# Danio rerio Prefoldin subunit 2 (pfdn2)

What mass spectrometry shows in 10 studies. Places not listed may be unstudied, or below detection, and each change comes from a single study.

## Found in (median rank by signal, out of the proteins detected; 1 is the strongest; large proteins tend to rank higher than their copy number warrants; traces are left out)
- endothelial cells [no. 560 of 2000 (1 study)]
- embryo [no. 730 of 2700 (2 studies, 520 to 950)]
- larval trunk [no. 1300 of 5700 (1 study)]
- liver [no. 1300 of 5200 (1 study)]
- PAC2 cells [no. 1700 of 6400 (1 study)]
- larva [no. 870 of 1300 (1 study)]
- atrium [no. 1800 of 5300 (1 study)]
- ventricle [no. 1900 of 5000 (1 study)]
- sperm [no. 1900 of 4700 (1 study)]
- eye [no. 1700 of 2700 (1 study)]